Polr1e (Polymerase (RNA) I associated factor 1 (Predicted)), Rattus norvegicus

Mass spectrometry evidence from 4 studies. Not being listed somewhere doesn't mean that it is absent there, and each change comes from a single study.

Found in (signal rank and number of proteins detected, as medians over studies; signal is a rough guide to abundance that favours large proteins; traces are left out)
cardiomyocytes [no. 1700 of 4000 (1 study)]
R28 cells [no. 1900 of 4200 (1 study)]
heart primordium [no. 2600 of 7200 (1 study)]
primitive heart tube [no. 3700 of 7100 (1 study)]
INS-1E cells [no. 5700 of 10000 (1 study)]

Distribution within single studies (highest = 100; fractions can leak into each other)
fractions of INS-1E cells: membranes 100, whole 30, nucleus 23, cytoplasm 4

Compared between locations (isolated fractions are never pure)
cytoplasm vs total lysate — Rattus norvegicus INS-1E cells — 8.7× lower (n=3)
membrane fraction vs total lysate — Rattus norvegicus INS-1E cells — 2.7× higher (n=3)